**CAT (Catalase), Oryctolagus cuniculus**

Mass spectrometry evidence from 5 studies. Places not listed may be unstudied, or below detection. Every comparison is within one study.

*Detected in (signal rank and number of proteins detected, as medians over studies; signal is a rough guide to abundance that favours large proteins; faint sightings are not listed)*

  liver (Oryctolagus cuniculus with Rabbit haemorrhagic disease virus)  rank 22 of 1200 (1 study)
  seminal plasma  rank 48 of 460 (1 study)
  liver  rank 110 of 800 (3 studies, 32 to 120)
  heart left ventricle  rank 280 of 4300 (1 study)